**Proteins in the postsynaptic density fraction of male mouse cerebral cortex, pooled from 2 to 12 weeks of age [1-214 of 3433]**

Postsynaptic densities are large protein complexes at excitatory synapses built around scaffolds such as PSD-95 and SHANK. For this sample, cortex from male mice between 2 and 12 weeks old was homogenised and spun to give a crude synaptic pellet. Triton X-100 extraction then left a PSD-enriched insoluble fraction. Material from all ages is combined, with proteins ranked by spectral counts.

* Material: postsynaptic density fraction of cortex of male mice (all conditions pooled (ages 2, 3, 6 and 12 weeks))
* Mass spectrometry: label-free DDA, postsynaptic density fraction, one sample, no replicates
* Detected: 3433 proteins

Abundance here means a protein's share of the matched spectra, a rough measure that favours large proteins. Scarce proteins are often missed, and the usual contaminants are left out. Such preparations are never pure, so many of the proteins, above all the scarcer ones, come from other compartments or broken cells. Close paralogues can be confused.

{"Gene or accession": 223462890, "Protein": "Spna2 protein", "Share (ppm)": 18000}
{"Gene or accession": 117938332, "Protein": "spectrin beta chain, non-erythrocytic 1 isoform 1", "Share (ppm)": 13000}
{"Gene or accession": 254675117, "Protein": "plectin isoform 1c2alpha3alpha", "Share (ppm)": 10000}
{"Gene or accession": 160707976, "Protein": "protein piccolo isoform 1", "Share (ppm)": 8900}
{"Gene or accession": 124487407, "Protein": "protein bassoon", "Share (ppm)": 8700}
{"Gene or accession": 568921552, "Protein": "ankyrin-2 isoform X14", "Share (ppm)": 8300}
{"Gene or accession": 55926127, "Protein": "spectrin beta chain, non-erythrocytic 2", "Share (ppm)": 7600}
{"Gene or accession": 134288917, "Protein": "cytoplasmic dynein 1 heavy chain 1", "Share (ppm)": 7200}
{"Gene or accession": 755507681, "Protein": "microtubule-actin cross-linking factor 1 isoform X1", "Share (ppm)": 7100}
{"Gene or accession": 1039738673, "Protein": "myosin-10 isoform X2", "Share (ppm)": 5600}
{"Gene or accession": 568960781, "Protein": "unconventional myosin-Va isoform X3", "Share (ppm)": 5600}
{"Gene or accession": 568975333, "Protein": "clathrin heavy chain 1 isoform X1", "Share (ppm)": 4800}
{"Gene or accession": 187951839, "Protein": "Microtubule-associated protein 1B", "Share (ppm)": 4500}
{"Gene or accession": 755533952, "Protein": "ankyrin-3 isoform X26", "Share (ppm)": 4400}
{"Gene or accession": 225735584, "Protein": "hexokinase-1 isoform HK1", "Share (ppm)": 4300}
{"Gene or accession": 1039727476, "Protein": "dystonin isoform X2", "Share (ppm)": 4300}
{"Gene or accession": 160707901, "Protein": "synapsin-1 isoform a", "Share (ppm)": 4300}
{"Gene or accession": 1039737709, "Protein": "SRC kinase signaling inhibitor 1 isoform X2", "Share (ppm)": 4100}
{"Gene or accession": 291045426, "Protein": "microtubule-associated protein 1A isoform 2", "Share (ppm)": 3800}
{"Gene or accession": 199023, "Protein": "microtubule associated protein 2", "Share (ppm)": 3700}
{"Gene or accession": 61097906, "Protein": "alpha-actinin-1", "Share (ppm)": 3700}
{"Gene or accession": 568947831, "Protein": "SH3 and multiple ankyrin repeat domains protein 1 isoform X3", "Share (ppm)": 3700}
{"Gene or accession": 755532698, "Protein": "nesprin-1 isoform X7", "Share (ppm)": 3700}
{"Gene or accession": 148692349, "Protein": "ATPase, Na+/K+ transporting, alpha 3 polypeptide, isoform CRA_a, partial", "Share (ppm)": 3700}
{"Gene or accession": 148747424, "Protein": "ADP/ATP translocase 1", "Share (ppm)": 3600}
{"Gene or accession": 6755963, "Protein": "voltage-dependent anion-selective channel protein 1", "Share (ppm)": 3300}
{"Gene or accession": 74216624, "Protein": "unnamed protein product", "Share (ppm)": 3200}
{"Gene or accession": 114326446, "Protein": "myosin-9", "Share (ppm)": 3200}
{"Gene or accession": 116174793, "Protein": "spectrin beta chain, non-erythrocytic 4 isoform sigma1", "Share (ppm)": 3100}
{"Gene or accession": 124486885, "Protein": "leucine-rich repeat-containing protein 7 isoform 1", "Share (ppm)": 3100}
{"Gene or accession": 146345468, "Protein": "Neurofilament medium polypeptide", "Share (ppm)": 3000}
{"Gene or accession": 28804747, "Protein": "Shank2", "Share (ppm)": 3000}
{"Gene or accession": 74188662, "Protein": "unnamed protein product", "Share (ppm)": 3000}
{"Gene or accession": 148677439, "Protein": "myelin basic protein, isoform CRA_e", "Share (ppm)": 2900}
{"Gene or accession": 568987524, "Protein": "ERC protein 2 isoform X10", "Share (ppm)": 2800}
{"Gene or accession": 44890693, "Protein": "Cntn1 protein", "Share (ppm)": 2800}
{"Gene or accession": 568974543, "Protein": "unconventional myosin-XVIIIa isoform X9", "Share (ppm)": 2800}
{"Gene or accession": 113204613, "Protein": "microtubule-associated protein 6 isoform 1", "Share (ppm)": 2700}
{"Gene or accession": 569011983, "Protein": "IQ motif and SEC7 domain-containing protein 2 isoform X3", "Share (ppm)": 2700}
{"Gene or accession": 26325812, "Protein": "unnamed protein product", "Share (ppm)": 2600}
{"Gene or accession": 358439483, "Protein": "MICOS complex subunit Mic60 isoform 2", "Share (ppm)": 2500}
{"Gene or accession": 568950510, "Protein": "disks large homolog 2 isoform X5", "Share (ppm)": 2500}
{"Gene or accession": 78711838, "Protein": "AP-2 complex subunit beta isoform a", "Share (ppm)": 2500}
{"Gene or accession": 755551948, "Protein": "SH3 and multiple ankyrin repeat domains protein 3 isoform X1", "Share (ppm)": 2400}
{"Gene or accession": 74184057, "Protein": "unnamed protein product", "Share (ppm)": 2400}
{"Gene or accession": 568971490, "Protein": "disks large homolog 4 isoform X1", "Share (ppm)": 2400}
{"Gene or accession": 45598372, "Protein": "brain acid soluble protein 1", "Share (ppm)": 2300}
{"Gene or accession": 148694207, "Protein": "mCG141703, isoform CRA_c", "Share (ppm)": 2300}
{"Gene or accession": 568969771, "Protein": "calcium/calmodulin-dependent protein kinase type II subunit beta isoform X2", "Share (ppm)": 2300}
{"Gene or accession": 1039789060, "Protein": "sorbin and SH3 domain-containing protein 2 isoform X1", "Share (ppm)": 2300}
{"Gene or accession": 262231776, "Protein": "brain-specific angiogenesis inhibitor 1-associated protein 2 isoform a", "Share (ppm)": 2200}
{"Gene or accession": 39204499, "Protein": "neurofilament light polypeptide", "Share (ppm)": 2200}
{"Gene or accession": 28972680, "Protein": "mKIAA1232 protein", "Share (ppm)": 2200}
{"Gene or accession": 117168299, "Protein": "glutamate receptor ionotropic, NMDA 2B precursor", "Share (ppm)": 2200}
{"Gene or accession": 226423907, "Protein": "2',3'-cyclic-nucleotide 3'-phosphodiesterase isoform 2", "Share (ppm)": 2200}
{"Gene or accession": 50510693, "Protein": "mKIAA0899 protein", "Share (ppm)": 2200}
{"Gene or accession": 148682448, "Protein": "regulating synaptic membrane exocytosis 1", "Share (ppm)": 2200}
{"Gene or accession": 219520256, "Protein": "Caskin1 protein", "Share (ppm)": 2000}
{"Gene or accession": 568918744, "Protein": "cytoskeleton-associated protein 5 isoform X1", "Share (ppm)": 2000}
{"Gene or accession": 157951727, "Protein": "catenin alpha-2 isoform 1", "Share (ppm)": 2000}
{"Gene or accession": 568964402, "Protein": "CLIP-associating protein 2 isoform X11", "Share (ppm)": 2000}
{"Gene or accession": 293651556, "Protein": "drebrin isoform 1", "Share (ppm)": 2000}
{"Gene or accession": 569006631, "Protein": "sorbin and SH3 domain-containing protein 1 isoform X1", "Share (ppm)": 2000}
{"Gene or accession": 755497126, "Protein": "dynamin-1 isoform X5", "Share (ppm)": 2000}
{"Gene or accession": 161086898, "Protein": "voltage-dependent calcium channel subunit alpha-2/delta-1 isoform b preproprotein", "Share (ppm)": 1900}
{"Gene or accession": 148696104, "Protein": "creatine kinase, mitochondrial 1, ubiquitous, isoform CRA_c, partial", "Share (ppm)": 1900}
{"Gene or accession": 158303337, "Protein": "synaptopodin isoform B", "Share (ppm)": 1900}
{"Gene or accession": 568974186, "Protein": "myosin phosphatase Rho-interacting protein isoform X3", "Share (ppm)": 1900}
{"Gene or accession": 1039790232, "Protein": "protein unc-13 homolog A isoform X1", "Share (ppm)": 1900}
{"Gene or accession": 31560731, "Protein": "V-type proton ATPase catalytic subunit A", "Share (ppm)": 1900}
{"Gene or accession": 38348480, "Protein": "disks large-associated protein 3", "Share (ppm)": 1800}
{"Gene or accession": 112363090, "Protein": "catenin delta-2", "Share (ppm)": 1800}
{"Gene or accession": 74188195, "Protein": "unnamed protein product", "Share (ppm)": 1800}
{"Gene or accession": 39104558, "Protein": "mKIAA1168 protein", "Share (ppm)": 1800}
{"Gene or accession": 28173550, "Protein": "septin-7 isoform 1", "Share (ppm)": 1800}
{"Gene or accession": 6671561, "Protein": "AP-2 complex subunit alpha-1 isoform a", "Share (ppm)": 1800}
{"Gene or accession": 6671684, "Protein": "catenin beta-1", "Share (ppm)": 1800}
{"Gene or accession": 124486588, "Protein": "sickle tail protein isoform c", "Share (ppm)": 1800}
{"Gene or accession": 164607137, "Protein": "guanine nucleotide-binding protein G(o) subunit alpha isoform B", "Share (ppm)": 1800}
{"Gene or accession": 13879366, "Protein": "NADH dehydrogenase (ubiquinone) Fe-S protein 1", "Share (ppm)": 1800}
{"Gene or accession": 568998900, "Protein": "band 4.1-like protein 3 isoform X1", "Share (ppm)": 1700}
{"Gene or accession": 139394522, "Protein": "glutamate receptor 2 isoform 1 precursor", "Share (ppm)": 1700}
{"Gene or accession": 568936806, "Protein": "citron Rho-interacting kinase isoform X4", "Share (ppm)": 1700}
{"Gene or accession": 148539957, "Protein": "alpha-internexin", "Share (ppm)": 1700}
{"Gene or accession": 568913023, "Protein": "glutamate receptor ionotropic, NMDA 1 isoform X1", "Share (ppm)": 1700}
{"Gene or accession": 50053703, "Protein": "neurabin-2", "Share (ppm)": 1700}
{"Gene or accession": 23272966, "Protein": "Atp5b protein, partial", "Share (ppm)": 1700}
{"Gene or accession": 568995816, "Protein": "kalirin isoform X7", "Share (ppm)": 1600}
{"Gene or accession": 1039746424, "Protein": "LIM domain only protein 7 isoform X10", "Share (ppm)": 1600}
{"Gene or accession": 6755965, "Protein": "voltage-dependent anion-selective channel protein 2", "Share (ppm)": 1600}
{"Gene or accession": 21313308, "Protein": "heterogeneous nuclear ribonucleoprotein M isoform a", "Share (ppm)": 1600}
{"Gene or accession": 568917772, "Protein": "nck-associated protein 1 isoform X1", "Share (ppm)": 1600}
{"Gene or accession": 568946338, "Protein": "alpha-actinin-4 isoform X2", "Share (ppm)": 1600}
{"Gene or accession": 74211765, "Protein": "unnamed protein product", "Share (ppm)": 1600}
{"Gene or accession": 41680705, "Protein": "glutamate receptor ionotropic, NMDA 2A precursor", "Share (ppm)": 1600}
{"Gene or accession": 148690793, "Protein": "myosin, heavy polypeptide 14, isoform CRA_a", "Share (ppm)": 1600}
{"Gene or accession": 188219589, "Protein": "lamin-B1", "Share (ppm)": 1600}
{"Gene or accession": 6680748, "Protein": "ATP synthase subunit alpha, mitochondrial precursor", "Share (ppm)": 1600}
{"Gene or accession": 12025532, "Protein": "V-type proton ATPase 116 kDa subunit a isoform 1 isoform 1", "Share (ppm)": 1500}
{"Gene or accession": 755529764, "Protein": "unconventional myosin-VI isoform X1", "Share (ppm)": 1500}
{"Gene or accession": 568939590, "Protein": "neurabin-1 isoform X1", "Share (ppm)": 1500}
{"Gene or accession": 568959727, "Protein": "rho GTPase-activating protein 32 isoform X1", "Share (ppm)": 1500}
{"Gene or accession": 312222784, "Protein": "voltage-dependent anion-selective channel protein 3 isoform 1", "Share (ppm)": 1500}
{"Gene or accession": 161168987, "Protein": "synapsin-2 isoform IIa", "Share (ppm)": 1500}
{"Gene or accession": 84000448, "Protein": "glial fibrillary acidic protein isoform 2", "Share (ppm)": 1500}
{"Gene or accession": 162287370, "Protein": "prelamin-A/C isoform A precursor", "Share (ppm)": 1500}
{"Gene or accession": 9790125, "Protein": "transgelin-3", "Share (ppm)": 1500}
{"Gene or accession": 568999464, "Protein": "receptor-type tyrosine-protein phosphatase S isoform X1", "Share (ppm)": 1500}
{"Gene or accession": 31560504, "Protein": "beta-adducin isoform 1", "Share (ppm)": 1500}
{"Gene or accession": 568947657, "Protein": "tight junction protein ZO-1 isoform X7", "Share (ppm)": 1500}
{"Gene or accession": 224967070, "Protein": "1-phosphatidylinositol 4,5-bisphosphate phosphodiesterase beta-1 isoform 1", "Share (ppm)": 1500}
{"Gene or accession": 755492792, "Protein": "uncharacterized protein KIAA1211-like homolog isoform X1", "Share (ppm)": 1500}
{"Gene or accession": 161016786, "Protein": "liprin-alpha-3", "Share (ppm)": 1500}
{"Gene or accession": 74220440, "Protein": "unnamed protein product", "Share (ppm)": 1400}
{"Gene or accession": 568941572, "Protein": "IQ motif and SEC7 domain-containing protein 1 isoform X1", "Share (ppm)": 1400}
{"Gene or accession": 31543349, "Protein": "vesicle-fusing ATPase", "Share (ppm)": 1400}
{"Gene or accession": 157951643, "Protein": "alpha-actinin-2", "Share (ppm)": 1400}
{"Gene or accession": 171846263, "Protein": "homer protein homolog 1 isoform L", "Share (ppm)": 1400}
{"Gene or accession": 568999221, "Protein": "afadin isoform X6", "Share (ppm)": 1400}
{"Gene or accession": 568933631, "Protein": "alpha-adducin isoform X1", "Share (ppm)": 1400}
{"Gene or accession": 568942010, "Protein": "AP2 associated kinase 1 isoform X2", "Share (ppm)": 1400}
{"Gene or accession": 755515937, "Protein": "plasma membrane calcium-transporting ATPase 2 isoform X1", "Share (ppm)": 1400}
{"Gene or accession": 1083569, "Protein": "kappa-B motif-binding phosphoprotein - mouse", "Share (ppm)": 1400}
{"Gene or accession": 568958952, "Protein": "neural cell adhesion molecule 1 isoform X8", "Share (ppm)": 1400}
{"Gene or accession": 74217716, "Protein": "unnamed protein product", "Share (ppm)": 1400}
{"Gene or accession": 226958549, "Protein": "tenascin-R precursor", "Share (ppm)": 1400}
{"Gene or accession": 148694930, "Protein": "", "Share (ppm)": 1400}
{"Gene or accession": 116063560, "Protein": "contactin-associated protein 1 precursor", "Share (ppm)": 1400}
{"Gene or accession": 27369581, "Protein": "calcium-binding mitochondrial carrier protein Aralar1", "Share (ppm)": 1300}
{"Gene or accession": 60360140, "Protein": "mKIAA4112 protein", "Share (ppm)": 1300}
{"Gene or accession": 148676634, "Protein": "syntaxin binding protein 1, isoform CRA_b, partial", "Share (ppm)": 1300}
{"Gene or accession": 74204693, "Protein": "unnamed protein product", "Share (ppm)": 1300}
{"Gene or accession": 225543210, "Protein": "disks large-associated protein 2 isoform 1", "Share (ppm)": 1300}
{"Gene or accession": 118601017, "Protein": "dynactin subunit 1 isoform 1", "Share (ppm)": 1300}
{"Gene or accession": 21450277, "Protein": "sodium/potassium-transporting ATPase subunit alpha-1 precursor", "Share (ppm)": 1300}
{"Gene or accession": 568922988, "Protein": "neuronal growth regulator 1 isoform X1", "Share (ppm)": 1300}
{"Gene or accession": 568986628, "Protein": "dihydropyrimidinase-related protein 2 isoform X1", "Share (ppm)": 1300}
{"Gene or accession": 568984232, "Protein": "kinesin-like protein KIF2A isoform X1", "Share (ppm)": 1300}
{"Gene or accession": 148762971, "Protein": "uncharacterized protein C9orf172 homolog", "Share (ppm)": 1300}
{"Gene or accession": 13879244, "Protein": "Rho/rac guanine nucleotide exchange factor (GEF) 2", "Share (ppm)": 1300}
{"Gene or accession": 148695000, "Protein": "plakophilin 4, isoform CRA_a", "Share (ppm)": 1300}
{"Gene or accession": 29244248, "Protein": "connector enhancer of kinase suppressor of ras 2 isoform 1", "Share (ppm)": 1300}
{"Gene or accession": 464397471, "Protein": "disks large-associated protein 4 isoform d", "Share (ppm)": 1300}
{"Gene or accession": 568909760, "Protein": "CLIP-associating protein 1 isoform X1", "Share (ppm)": 1300}
{"Gene or accession": 568934124, "Protein": "actin-binding LIM protein 2 isoform X1", "Share (ppm)": 1300}
{"Gene or accession": 31543876, "Protein": "tropomodulin-2", "Share (ppm)": 1300}
{"Gene or accession": 26353870, "Protein": "unnamed protein product", "Share (ppm)": 1200}
{"Gene or accession": 755530064, "Protein": "dmX-like protein 2 isoform X2", "Share (ppm)": 1200}
{"Gene or accession": 6678197, "Protein": "synaptotagmin-1 isoform 1", "Share (ppm)": 1200}
{"Gene or accession": 568955965, "Protein": "voltage-dependent P/Q-type calcium channel subunit alpha-1A isoform X3", "Share (ppm)": 1200}
{"Gene or accession": 569007129, "Protein": "actin-binding LIM protein 1 isoform X1", "Share (ppm)": 1200}
{"Gene or accession": 568996427, "Protein": "dynamin-like 120 kDa protein, mitochondrial isoform X1", "Share (ppm)": 1200}
{"Gene or accession": 568941833, "Protein": "prickle-like protein 2 isoform X1", "Share (ppm)": 1200}
{"Gene or accession": 568976356, "Protein": "protein TANC2 isoform X1", "Share (ppm)": 1200}
{"Gene or accession": 84370300, "Protein": "arf-GAP with GTPase, ANK repeat and PH domain-containing protein 2 isoform 1", "Share (ppm)": 1200}
{"Gene or accession": 568986878, "Protein": "kinectin isoform X4", "Share (ppm)": 1200}
{"Gene or accession": 9910164, "Protein": "serine/threonine-protein kinase DCLK1 isoform 1", "Share (ppm)": 1200}
{"Gene or accession": 226958516, "Protein": "ras GTPase-activating protein nGAP", "Share (ppm)": 1200}
{"Gene or accession": 239985513, "Protein": "ATPase family AAA domain-containing protein 3", "Share (ppm)": 1200}
{"Gene or accession": 51339023, "Protein": "disks large-associated protein 1 isoform 1", "Share (ppm)": 1200}
{"Gene or accession": 33859811, "Protein": "trifunctional enzyme subunit alpha, mitochondrial precursor", "Share (ppm)": 1100}
{"Gene or accession": 407943896, "Protein": "Chain A, Conformational Dynamics Of Exchange Protein Directly Activated By Camp", "Share (ppm)": 1100}
{"Gene or accession": 568979433, "Protein": "serine/threonine-protein kinase MRCK beta isoform X1", "Share (ppm)": 1100}
{"Gene or accession": 158508501, "Protein": "septin-5", "Share (ppm)": 1100}
{"Gene or accession": 755494337, "Protein": "neurofascin isoform X1", "Share (ppm)": 1100}
{"Gene or accession": 6679935, "Protein": "neuromodulin", "Share (ppm)": 1100}
{"Gene or accession": 74143933, "Protein": "unnamed protein product", "Share (ppm)": 1100}
{"Gene or accession": 21311845, "Protein": "mitochondrial glutamate carrier 1", "Share (ppm)": 1100}
{"Gene or accession": 37360062, "Protein": "mKIAA0723 protein", "Share (ppm)": 1100}
{"Gene or accession": 244792359, "Protein": "traf2 and NCK-interacting protein kinase isoform 1", "Share (ppm)": 1100}
{"Gene or accession": 18152793, "Protein": "pyruvate dehydrogenase E1 component subunit beta, mitochondrial precursor", "Share (ppm)": 1100}
{"Gene or accession": 6753620, "Protein": "ATP-dependent RNA helicase DDX3X", "Share (ppm)": 1100}
{"Gene or accession": 148666221, "Protein": "mCG119114, isoform CRA_a, partial", "Share (ppm)": 1100}
{"Gene or accession": 568963507, "Protein": "microtubule-associated protein 4 isoform X17", "Share (ppm)": 1100}
{"Gene or accession": 568905921, "Protein": "unconventional myosin-Ib isoform X1", "Share (ppm)": 1100}
{"Gene or accession": 23956214, "Protein": "splicing factor, proline- and glutamine-rich", "Share (ppm)": 1100}
{"Gene or accession": 568949998, "Protein": "cGMP-dependent 3',5'-cyclic phosphodiesterase isoform X2", "Share (ppm)": 1100}
{"Gene or accession": 568972505, "Protein": "septin-8 isoform X3", "Share (ppm)": 1100}
{"Gene or accession": 160419228, "Protein": "PH and SEC7 domain-containing protein 3", "Share (ppm)": 1100}
{"Gene or accession": 568915347, "Protein": "band 4.1-like protein 1 isoform X4", "Share (ppm)": 1000}
{"Gene or accession": 568995480, "Protein": "limbic system-associated membrane protein isoform X1", "Share (ppm)": 1000}
{"Gene or accession": 22267442, "Protein": "cytochrome b-c1 complex subunit 2, mitochondrial precursor", "Share (ppm)": 1000}
{"Gene or accession": 755497651, "Protein": "protein SCAI isoform X1", "Share (ppm)": 1000}
{"Gene or accession": 224922751, "Protein": "neuron navigator 1", "Share (ppm)": 1000}
{"Gene or accession": 6754254, "Protein": "heat shock protein HSP 90-alpha", "Share (ppm)": 1000}
{"Gene or accession": 1039743392, "Protein": "ryanodine receptor 2 isoform X7", "Share (ppm)": 1000}
{"Gene or accession": 45504359, "Protein": "V-type proton ATPase subunit E 1", "Share (ppm)": 1000}
{"Gene or accession": 1039766996, "Protein": "receptor-type tyrosine-protein phosphatase delta isoform X18", "Share (ppm)": 1000}
{"Gene or accession": 124286811, "Protein": "neurofilament heavy polypeptide", "Share (ppm)": 1000}
{"Gene or accession": 22094075, "Protein": "ADP/ATP translocase 2", "Share (ppm)": 990}
{"Gene or accession": 568987554, "Protein": "2-oxoglutarate dehydrogenase-like, mitochondrial isoform X1", "Share (ppm)": 990}
{"Gene or accession": 112293279, "Protein": "neural cell adhesion molecule L1 precursor", "Share (ppm)": 980}
{"Gene or accession": 28972369, "Protein": "mKIAA0719 protein", "Share (ppm)": 980}
{"Gene or accession": 52350563, "Protein": "probable G-protein coupled receptor 158 precursor", "Share (ppm)": 980}
{"Gene or accession": 568997332, "Protein": "intersectin-1 isoform X4", "Share (ppm)": 980}
{"Gene or accession": 968973, "Protein": "involved in signaling by the epidermal growth factor receptor", "Share (ppm)": 980}
{"Gene or accession": 568979711, "Protein": "gephyrin isoform X2", "Share (ppm)": 970}
{"Gene or accession": 6671539, "Protein": "fructose-bisphosphate aldolase A isoform 2", "Share (ppm)": 970}
{"Gene or accession": 31559916, "Protein": "heterogeneous nuclear ribonucleoprotein A3 isoform a", "Share (ppm)": 970}
{"Gene or accession": 12850298, "Protein": "unnamed protein product", "Share (ppm)": 960}
{"Gene or accession": 113195686, "Protein": "lamin-B2", "Share (ppm)": 950}
{"Gene or accession": 255759890, "Protein": "gamma-adducin isoform b", "Share (ppm)": 950}
{"Gene or accession": 6679261, "Protein": "pyruvate dehydrogenase E1 component subunit alpha, somatic form, mitochondrial precursor", "Share (ppm)": 940}
{"Gene or accession": 60360584, "Protein": "mKIAA4195 protein", "Share (ppm)": 930}
{"Gene or accession": 568937790, "Protein": "RIMS-binding protein 2 isoform X2", "Share (ppm)": 930}
{"Gene or accession": 755499611, "Protein": "UPF0606 protein KIAA1549L homolog isoform X1", "Share (ppm)": 920}
{"Gene or accession": 568953480, "Protein": "calmodulin-regulated spectrin-associated protein 3 isoform X1", "Share (ppm)": 920}
{"Gene or accession": 569006328, "Protein": "serine/threonine-protein kinase MARK2 isoform X3", "Share (ppm)": 910}
{"Gene or accession": 30519943, "Protein": "sorting and assembly machinery component 50 homolog", "Share (ppm)": 910}
{"Gene or accession": 568929820, "Protein": "SH3-containing GRB2-like protein 3-interacting protein 1 isoform X3", "Share (ppm)": 910}
{"Gene or accession": 110625979, "Protein": "elongation factor 1-gamma", "Share (ppm)": 910}
{"Gene or accession": 255308899, "Protein": "60S ribosomal protein L3", "Share (ppm)": 910}
{"Gene or accession": 47564092, "Protein": "F-box only protein 41", "Share (ppm)": 910}
{"Gene or accession": 13278096, "Protein": "Ndufs2 protein, partial", "Share (ppm)": 910}

Canonical postsynaptic proteins are well represented, among them PSD-95 (disks large homolog 4), PSD-93, SHANK2 and SHANK3, densin (LRRC7), IQSEC2 and CaMKII. Spectrins, plectin and other very large cytoskeletal proteins head the list, partly because spectral counting favours long proteins. Presynaptic bassoon, piccolo and synapsin-1, along with myelin and mitochondrial proteins, show that the fraction is not pure postsynaptic material, and some entries have uninformative names such as "unnamed protein product".